## Hyal1 Hyaluronidase-1 in Mus musculus [Q91ZJ9]

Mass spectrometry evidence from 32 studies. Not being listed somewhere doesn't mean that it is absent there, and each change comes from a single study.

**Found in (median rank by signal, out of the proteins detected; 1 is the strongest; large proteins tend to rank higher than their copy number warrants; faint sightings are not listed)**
• blood plasma — rank 640 of 950 (4 studies, 540 to 800)
• liver endothelial cells — rank 1400 of 4100 (1 study)
• cerebrospinal fluid — rank 1100 of 2100 (4 studies, 490 to 1400)
• liver — rank 4400 of 7200 (9 studies, middle half 3500 to 4800)
• liver sinusoidal endothelial cells — rank 4500 of 6500 (1 study)
• microglia — rank 5200 of 7700 (2 studies, 3900 to 6500)
• bone marrow-derived macrophages — rank 5400 of 7800 (1 study)
• spleen — rank 5700 of 8300 (1 study)

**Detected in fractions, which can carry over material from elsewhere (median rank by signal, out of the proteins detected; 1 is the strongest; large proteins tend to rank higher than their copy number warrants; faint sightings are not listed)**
• reprogrammed hepatocytes, culture medium — rank 320 of 1700 (1 study)

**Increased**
• Compound 27 Elovl1 inhibitor (5 days) vs vehicle, in cytoplasmic fraction of bone marrow cells from INR leukemic mice co-cultured with bone marrow endothelial cells: 2.3x (n=3)
• NPLC0393 vs no NPLC0393, both with CCl4, in liver of male C57BL/6 mice: 1.6x (n=3)
• p62 S351A knock-in vs p62 wild type, both with hepatocyte Atg7 knockout, in cytoplasmic fraction of livers from 3-month-old C57BL/6 mice: 3.5x
• p62 T352A knock-in vs p62 wild type, both with hepatocyte Atg7 knockout, in cytoplasmic fraction of livers from 3-month-old C57BL/6 mice: 4.5x
• C26 tumour-bearing cachexia vs PBS control, both vehicle-treated, in liver of adult male CD2F1 mice: 1.5x (n=4)
• 8 weeks vs 4 weeks of age, in spleen of C57BL/6J mice: 1.5x (n=10)

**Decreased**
• trametinib plus nintedanib (3 days) vs untreated, in secreted proteins in concentrated culture supernatant of mouse 9091 pancreatic cancer cells: 1.7x (n=3)
• trametinib plus nintedanib (7 days) vs untreated, in secreted proteins in concentrated culture supernatant of mouse 9091 pancreatic cancer cells: 2.5x (n=3)
• CCl4 vs olive oil control, in liver of male C57BL/6 mice: 1.3x (n=3)
• hepatocyte Tsc1 knockout vs wild type, in livers of adult female mice after 24 h fasting: 1.3x (n=4)
• hepatocyte Tsc1 knockout with RagA GTP vs wild type, in livers of adult female mice after 24 h fasting: 1.5x (n=4)
• hepatocyte-specific Atg7 knockout vs control, in cytoplasmic fraction of livers from 3-month-old C57BL/6 mice: 9.6x
• hepatocyte Atg7 knockout with p62 S351A vs control, in cytoplasmic fraction of livers from 3-month-old C57BL/6 mice: 2.7x
• Ndufs4 knockout vs non-targeting control, in allograft tumors of mouse melanoma cells grown in C57BL/6 mice: 1.5x (n=4)
• APP NL-G-F knock-in vs wild type, 12 months old, in CD11b-positive microglia isolated from cerebrum of mice: 2.7x (n=3)

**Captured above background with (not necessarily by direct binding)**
• LysoTag lysosome IP vs mock IP, VPS35 D620N, in anti-HA pull-downs from immortalized mouse embryonic fibroblasts: quantified only in D620N lysosome IP (n=6)
• LysoTag (L+) lysosome IP vs control (L-) IP, in lysosome immunoprecipitates from liver of adult mice: 38x (n=3)